MTDH, Metadherin, Bos taurus

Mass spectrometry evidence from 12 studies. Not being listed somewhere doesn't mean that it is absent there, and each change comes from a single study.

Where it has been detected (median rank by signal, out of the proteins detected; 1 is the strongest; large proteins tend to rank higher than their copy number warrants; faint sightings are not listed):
testis — #210 of 4400 (1 study)
cumulus cells — #340 of 2100 (1 study)
MDBK cells (Bos taurus with Caprine alphaherpesvirus 1) — #510 of 3100 (1 study)
MDBK cells — #570 of 3100 (1 study)
blastocyst — #590 of 2200 (2 studies, 440 to 740)
granulosa cells — #860 of 4100 (1 study)
arcuate nucleus — #900 of 4300 (1 study)
myoblasts — #1300 of 4800 (1 study)
kidney — #1300 of 5200 (1 study)
anterior pituitary — #1400 of 3800 (1 study)
rumen epithelium — #1500 of 3000 (1 study)

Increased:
blastocyst vs 8-12 cell stage, in pools of 4 in vivo-developed embryos from Holstein donor cows: quantified only in blastocyst (n=4)